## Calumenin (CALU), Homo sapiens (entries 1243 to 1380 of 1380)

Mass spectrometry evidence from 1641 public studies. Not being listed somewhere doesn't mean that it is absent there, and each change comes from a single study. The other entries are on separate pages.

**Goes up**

* palbociclib 6 days vs 2 days — human RPE1 cells arrested in G1 with palbociclib — 1.5-fold (n=3)
* FLCN knockout vs FLCN wild-type — human RPTEC/TERT1 renal proximal tubular epithelial cells — 2-fold (n=3)
* retinoic acid in 10% FBS for 6 days vs undifferentiated — human SH-SY5Y neuroblastoma cells — 1.6-fold (n=3)
* retinoic acid then retinoic acid plus TPA in 10% FBS for 6 days vs undifferentiated — human SH-SY5Y neuroblastoma cells — 1.9-fold (n=3)
* differentiation for 10 days vs undifferentiated, wild type — human SH-SY5Y neuroblastoma cells — 1.8-fold (n=3)
* primary ciliary dyskinesia vs cystic fibrosis before therapy — sputum of adults and adolescents — 2.1-fold (n=29)
* FB23-2 (8 µM, 24 h) vs DMSO — patient-derived SU-DIPGXIII diffuse midline glioma cells — 2.5-fold (n=3)
* oxaliplatin vs untreated, both with scramble siRNA — human SW620 colorectal cancer cells — 6.7-fold (n=3)
* oxaliplatin vs untreated, both with OGT knockdown — human SW620 colorectal cancer cells — 3.4-fold (n=3)
* chronic vs acute stimulation at day 6 — in vitro stimulated primary human T cells — 2.5-fold (n=3)
* Sertoli cell only syndrome vs obstructive azoospermia with normal spermatogenesis — formalin-fixed paraffin-embedded testis biopsies from men with azoospermia — 2.2-fold (n=9)
* 20 nm ammonium gold nanoparticles (15 µg/mL, 24 h) vs untreated — undifferentiated human THP-1 monocytic cells — 1.7-fold (n=3)
* Semliki Forest virus infection vs mock — human THP-1 cells — 1.6-fold (n=4)
* PMA-differentiated M0 macrophages vs undifferentiated THP-1 monocytes — PMA-differentiated human THP-1 macrophages vs human THP-1 cells — 2.3-fold (n=3)
* temozolomide for 6 days vs untreated — human U251 glioblastoma cells under continuous temozolomide treatment — 1.8-fold (n=5)
* temozolomide for 10 days vs untreated — human U251 glioblastoma cells under continuous temozolomide treatment — 1.8-fold (n=5)
* fibroid vs myometrium — uterine fibroid tissue from women undergoing surgery vs uterine myometrium tissue from women undergoing surgery for uterine fibroids — 1.5-fold (n=39)

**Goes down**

* actinomycin D + nutlin-3a vs untreated — human A549 lung carcinoma cells (lysate) — 4-fold (n=3)
* severe calcific aortic stenosis vs non-stenotic controls — aortic valve tissue from human patients — 1.7-fold (n=9)
* 7 days storage vs immediate processing, citrate tube — large extracellular vesicles isolated from blood plasma of healthy adults — quantified only in Citrate 0 d (n=3)
* day 120 vs day 0 of differentiation — human cerebral organoids derived from stem cells — 1.5-fold (n=4)
* neurons vs neural progenitor cells — cortical neurons differentiated from human induced pluripotent stem cells vs neural progenitor cells differentiated from human induced pluripotent stem cells — 2.8-fold (n=6)
* cortical organoids (IDMA medium) vs undifferentiated iPSCs — 10-week cortical organoids differentiated from human induced pluripotent stem cells vs human induced pluripotent stem cells (UCLiOO017-A-1 line) — 3.4-fold (n=3)
* Torin vs DMSO — cultured human cells (FamC set) — 1.4-fold (n=4)
* P2 + P5 peptides vs untreated — secreted proteins in serum-free culture supernatant of primary human dermal fibroblasts — 2.3-fold (n=3)
* 14 days of differentiation (PBS) vs undifferentiated — human neural stem cells differentiated in culture for 14 days vs human neural stem cells in culture — 1.7-fold (n=3)
* 30 days of differentiation vs undifferentiated stem cells — human neocortex-derived neuroepithelial stem cell cultures — 1.7-fold (n=3)
* 60 days of differentiation vs undifferentiated stem cells — human neocortex-derived neuroepithelial stem cell cultures — 1.8-fold (n=3)
* 90 days of differentiation vs undifferentiated stem cells — human neocortex-derived neuroepithelial stem cell cultures — 2-fold (n=3)
* 120 days of differentiation vs undifferentiated stem cells — human neocortex-derived neuroepithelial stem cell cultures — 1.7-fold (n=2)
* rosiglitazone vs solvent control — adipocytes differentiated in culture from stromal vascular fraction cells of human subcutaneous adipose tissue — 1.9-fold (n=7)
* 3D bioreactor vs 2D plate culture, supermeres — conditioned medium of human DiFi colorectal cancer cells — quantified only in Supermere 2D (n=3)
* 1 uM niclosamide vs DMSO — human foreskin fibroblasts (HFF) — 3.2-fold (n=3, technical repeats)
* V8 protease (24 h) vs vehicle control — culture medium of human HaCaT keratinocytes — 2.3-fold (n=5)
* AAV5 triple transfection (72 h) vs mock transfection — human FreeStyle 293-F (HEK293) suspension cells — 2.2-fold (n=3)
* POMGNT1 knockout vs wild type — human HEK293T cells — 3.6-fold (n=5)
* MG132 vs DMSO in cysteine-free medium — human HEK293T cells — 1.6-fold (n=4)
* HNF4A DNA-binding domain deletion vs wild type, at day 9 — hepatic progenitor cells (day 9 of differentiation) derived from human embryonic stem cells — 2.3-fold (n=4)
* PRMT6 knockout vs none, both in JMJD5 knockout cells — human HepG2 cells — 1.8-fold (n=3)
* 5 uM alpha-amanitin (24 h) vs DMSO control — secretome (conditioned medium) of human Huh-7 cells — 1.5-fold (n=2)
* Ngn2-induced neurons (18 days) vs hiPSCs — human hiPSC-derived Ngn2-induced neurons vs human hiPSCs — 2.3-fold (n=2)
* day 15 vs day 9 of differentiation — human iPSC-derived NGN2-induced glial-free excitatory neurons (igNeurons) differentiated from iPSCs — 1.9-fold (n=3)
* day 40 neurons vs undifferentiated iPSCs — human iPSC-derived NGN2-induced glial-free excitatory neurons (igNeurons) differentiated from iPSCs — 1.9-fold (n=3)
* day 14 of neuronal induction vs undifferentiated iPSCs — human iPSC-derived cells carrying doxycycline-inducible NGN2, cultured feeder-free — 1.7-fold (n=3)
* iPSC 201B7 vs parental dermal fibroblasts — human induced pluripotent stem cells 201B7 vs human dermal fibroblasts HDF1388 in culture — 4.6-fold (n=3)
* aneurysm tissue without thrombus vs control aorta — infrarenal abdominal aorta tissue from human adults — 1.8-fold (n=5)
* IFNγ plus LPS (48 h) vs untreated — macrophages differentiated from human induced pluripotent stem cells — 2-fold (n=3)
* IFNγ plus LPS vs IL-4 (48 h) — macrophages differentiated from human induced pluripotent stem cells — 2-fold (n=3)
* day 14 of neuronal differentiation vs undifferentiated iPSCs — human KOLF2.1J iPSCs differentiated into neurons in culture — 2-fold (n=5)
* day 21 of neuronal differentiation vs undifferentiated iPSCs — human KOLF2.1J iPSCs differentiated into neurons in culture — 2.2-fold (n=5)
* day 28 of neuronal differentiation vs undifferentiated iPSCs — human KOLF2.1J iPSCs differentiated into neurons in culture — 2.2-fold (n=5)
* basal-out suspension culture vs Matrigel culture, both in differentiation medium for 6 days — human jejunal enteroids derived from adult stem cells — 1.7-fold (n=4)
* apical-out suspension culture vs Matrigel culture, both in differentiation medium for 6 days — human jejunal enteroids derived from adult stem cells — 2.4-fold (n=4)
* chronic BRAF-inhibitor resistant vs parental, both DMSO-treated — human K029A melanoma cells — 2-fold (n=3)
* apalutamide-resistant vs parental — human LNCaP prostate cancer cells grown as 3D organoids in matrix — 1.8-fold (n=4)
* CL1-5 cell line vs CL1-0 cell line — membrane proteins from human lung adenocarcinoma cell lines — 3.3-fold (n=3)
* fixed for 24 h (1) vs fresh — single human MDA cells — 1.6-fold (n=19)
* CPYPP (10 µM, 24 h) vs untreated — human MDA-MB-435 cells — 3.2-fold (n=2)
* formalin-fixed paraffin-embedded vs fresh frozen preservation — WHO grade I meningioma tumour tissue from patients — 2-fold (n=8)
* M1 polarization (LPS + IFN-gamma) vs M2 polarization (IL-4 + IL-13) — in vitro polarized macrophages derived from blood monocytes of healthy donors — 2.2-fold (n=3)
* day 10 vs day 1 of differentiation, with IGF1 — primary human myotubes differentiated in culture from skeletal muscle myoblasts in serum-free medium — 1.6-fold (n=4)
* amyotrophic lateral sclerosis vs control — post-mortem olfactory bulb of human adults — 1.7-fold (n=8)
* enlarged cells vs contact-inhibited cells, both in palbociclib for 6 days — human RPE1 cells arrested in G1 with palbociclib — 1.4-fold (n=3)
* 10 µM TCBPS vs DMSO (8 days) — in vitro differentiated human SGBS adipocytes — 2.9-fold (n=4)
* 2 days after wounding vs 1 day after wounding — full-thickness skin biopsies from leg wounds of healthy older adults — 1.5-fold (n=14)
* 7 days after wounding vs 1 day after wounding — full-thickness skin biopsies from leg wounds of healthy older adults — 1.3-fold (n=14)
* periprosthetic joint infection vs non-infectious arthroplasty failure — sonicate fluid from arthroplasty components removed at revision surgery from people — 5.2-fold (n=24)
* TNF plus cycloheximide (24 h) vs before treatment — culture supernatant of human THP-1 cells — 4.1-fold (n=4)
* 32 °C vs 37 °C in CPSF6 knockdown cells — human U-2 OS osteosarcoma cells — 1.5-fold (n=4)
* TA shRNA knockdown vs wild type (10 days) — human WaGa Merkel cell carcinoma cells — 1.6-fold (n=3)

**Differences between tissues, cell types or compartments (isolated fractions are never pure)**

* embryonal carcinoma cells vs foreskin fibroblasts — Homo sapiens — 2.6-fold lower (n=3)
* late vs early endosomes, infected without amphotericin B — Homo sapiens A549 cells — 2.2-fold lower (n=3)
* anion exchange early peak vs protein extract — guanidine-HCl extracts of thoracic aortic aneurysm tissue from patients — 13-fold higher (n=3)
* anion exchange late peak vs early peak — guanidine-HCl extracts of thoracic aortic aneurysm tissue from patients — 19-fold lower (n=3)
* heparin cation exchange peak vs protein extract — guanidine-HCl extracts of thoracic aortic aneurysm tissue from patients — 18-fold lower (n=4)
* density fraction 4 (endo-lysosomal-enriched EVs) vs fraction 1 (plasma membrane-enriched EVs) — extracellular vesicles isolated by density gradient from postmortem brain tissue of individuals with Alzheimer's disease — 1.9-fold higher (n=8)
* immune-enriched vs tumor-enriched cellular neighborhood — archival FFPE triple-negative breast cancer tissue, laser-microdissected cellular neighborhoods — 1.5-fold lower (n=4)
* CAF secretome vs colorectal cancer cell secretome — Homo sapiens culture medium — 3.5-fold higher (n=9)
* cancer-associated fibroblasts vs cancer cell lines — Homo sapiens — 4-fold higher (n=3)
* membrane/organelle fraction vs cytosol, resting cells — Homo sapiens CD4+ T cells — 1.7-fold higher (n=3)
* nucleus vs cytoplasm in mock-infected cells — Homo sapiens cultured cells — 9.4-fold lower (n=4)
* cultured fibroblasts vs cultured keratinocytes — Homo sapiens — 3.7-fold higher (n=5)
* supermeres vs extracellular vesicle pellet, 2D culture — conditioned medium of human DiFi colorectal cancer cells — quantified only in Supermere 2D (n=3)
* embryonic stem cells vs foreskin fibroblasts — Homo sapiens — 3.4-fold lower (n=3)
* FOXJ1-positive vs FOXJ1-negative epithelium — laser-microdissected epithelial cells from human fallopian tube lesions and high-grade serous carcinoma — 1.5-fold lower (n=25)
* fibroblasts vs embryonic stem cells — Homo sapiens — 14-fold higher (n=3)
* fibroblastic focus vs adjacent alveoli — Homo sapiens — 2.8-fold higher (n=6)
* fibroblastic foci vs IPF alveoli — laser-capture microdissected formalin-fixed lung tissue from humans — 2.9-fold higher (n=12)
* fibroblasts vs iPSCs — Homo sapiens — 6.4-fold higher (n=3)
* foreskin fibroblasts vs H9 embryonic stem cells — Homo sapiens — 3.3-fold higher (n=3)
* foreskin fibroblasts vs HS980 embryonic stem cells — Homo sapiens — 3.4-fold higher (n=3)
* nuclear vs cytoplasmic fraction, mock-infected — Homo sapiens foreskin fibroblasts — 5.5-fold lower (n=3)
* HBMEC/ciB vs hCMEC/D3 plasma membrane — Homo sapiens plasma membrane — 1.6-fold lower (n=3)
* plasma membrane vs crude membrane in hCMEC/D3 cells — Homo sapiens hCMEC/D3 cells — 1.6-fold lower (n=3)
* nuclear fraction vs cytoplasmic fraction — Homo sapiens HEK293F cells — 10-fold lower (n=4)
* microsomes vs cell lysate — human HEK293T cells expressing cleavable epitope-tagged REEP5 — 2.9-fold higher (n=3)
* microsomes vs cell lysate — human HEK293T cells expressing cleavable epitope-tagged SEC61b — 2.6-fold higher (n=3)
* hepatic stellate cells vs hepatocytes — Homo sapiens — 7.5-fold higher (n=3)
* HepG2 cells vs PH5CH hepatocytes — Homo sapiens — 1.6-fold lower (n=3)
* HT-29 cells vs iPSCs — Homo sapiens — 1.3-fold lower (n=3)
* Huh-7 Lunet hepatoma cells vs HEK293 cells — Homo sapiens — 1.6-fold higher (n=4)
* HUVECs vs iPSCs — Homo sapiens — 3.1-fold higher (n=3)
* neurites vs somata, wild-type ZNF804A — Homo sapiens iPSC-derived cortical neurons — 1.6-fold lower (n=5)
* KURAMOCHI vs NIHOVCAR3 cells — Homo sapiens — 9.4-fold higher (n=6)
* KURAMOCHI vs CAOV3 cells — Homo sapiens — 2.2-fold higher (n=6)
* liver sinusoidal endothelial cells vs hepatocytes — Homo sapiens — 2.1-fold higher (n=3)
* MoVes vs small EVs — extracellular vesicles from human MDA-MB-231 breast cancer cells — 18-fold higher (n=3)
* nucleus vs whole cell input — human neural stem cells — 3.1-fold lower (n=4)
* nucleus vs cytosol — human neural stem cells — 3.2-fold lower (n=4)
* hSYN1::dTomato+ neurons vs SOX2::EGFP+ progenitors at day 90 — Homo sapiens — 1.5-fold lower (n=3)
* hSYN1::dTomato+ neurons vs SOX2::EGFP+ progenitors at day 120 — Homo sapiens — 1.4-fold lower (n=3)
* islets vs exocrine tissue, non-pregnant — Homo sapiens — 1.6-fold lower (n=6)
* stroma vs tumor epithelium — Homo sapiens — 2-fold higher (n=15)
* RKO cells vs iPSCs — Homo sapiens — 1.7-fold higher (n=3)
* SCC-25 cells vs HSC-6 cells — Homo sapiens — 2.3-fold higher (n=3)
* fibroblast-like synoviocytes vs mesenchymal stromal cells — Homo sapiens — 1.9-fold lower (n=5)

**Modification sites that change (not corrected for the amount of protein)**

* K161 ubiquitination (GlyGly on lysine) (O43852): serpinc1 overexpression vs control lentivirus — human HepG2 cells stably transduced with lentivirus — 2.2-fold lower (n=3)
* K173 ubiquitination (GlyGly on lysine) (O43852): serpinc1 overexpression vs control lentivirus — human HepG2 cells stably transduced with lentivirus — 6.1-fold lower (n=3)
* S44 phosphorylation (O43852): 30 min anti-IgM stimulation vs unstimulated, both with DMSO solvent — human BL-2 Burkitt lymphoma cells — 1.5-fold lower (n=2)
* S44 phosphorylation (O43852): advanced heart failure vs non-failing control — left ventricle myocardium of adult humans — 3.7-fold lower (n=8)
* S44 phosphorylation (O43852): cisplatin for 24 h vs untreated, V5 control cells — human OVCAR5 ovarian cancer cells — 1.9-fold lower (n=4)
* S44 phosphorylation (O43852): cisplatin for 24 h vs untreated, V5-CT45 cells — human OVCAR5 ovarian cancer cells — 2-fold lower (n=4)
* S44 phosphorylation (O43852): vvDD-IL2 vaccinia virus infection vs mock — human PANC-1 pancreatic carcinoma cells — 3-fold higher (n=4)
* S44 phosphorylation (O43852): 10 µM KBU2046 (4 h) vs vehicle — human PC3 prostate cancer cells — 2.6-fold higher (n=3)
* S44 phosphorylation (O43852): USP7 inhibitor (2 h) vs untreated — human retinal pigment epithelial cells — 1.4-fold higher (n=3)
* S44 phosphorylation (O43852): USP7 inhibitor (4 h) vs untreated — human retinal pigment epithelial cells — 1.6-fold higher (n=2)
* S44 phosphorylation (O43852): okadaic acid vs untreated — human retinal pigment epithelial cells — 1.4-fold higher (n=3)
* S44 phosphorylation (O43852): DYRK1B-SFB overexpression (doxycycline, 36 h) vs DYRK1B control line — human RPE1 epithelial cells — 2.4-fold higher (n=2)
* S44 phosphorylation (O43852): 2 µM rosiglitazone vs solvent control — differentiated human SGBS adipocytes at day 12 — 1.9-fold lower (n=4)
* S44 phosphorylation (O43852): 10 µM L41 (72 h) vs untreated — human U251 glioblastoma cells — 4.3-fold lower (n=4)
* S44 phosphorylation (O43852): 10 µM ALGERNON (72 h) vs untreated — human U251 glioblastoma cells — 4.2-fold lower (n=4)
* S69 phosphorylation (O43852): cardiac progenitor cell EVs (30 min) vs PBS — human HMEC-1 microvascular endothelial cells — 1.6-fold higher (n=3)
* S69 phosphorylation (O43852): 2 µM rosiglitazone vs solvent control — differentiated human SGBS adipocytes at day 12 — 1.7-fold lower (n=4)
* S69 phosphorylation (O43852): 10 µM ALGERNON (72 h) vs untreated — human U251 glioblastoma cells — 1.6-fold higher (n=4)
* Y275 phosphorylation (O43852): 30 min anti-IgM stimulation vs unstimulated, both with DMSO solvent — human BL-2 Burkitt lymphoma cells — 2-fold higher (n=2)
* Y47 phosphorylation (O43852): advanced heart failure vs non-failing control — left ventricle myocardium of adult humans — 2.7-fold lower (n=8)
* Y47 phosphorylation (O43852): vvDD-IL2 vaccinia virus infection vs mock — human PANC-1 pancreatic carcinoma cells — 3.3-fold higher (n=4)
* Y47 phosphorylation (O43852): USP7 inhibitor (4 h) vs untreated — human retinal pigment epithelial cells — 1.3-fold higher (n=2)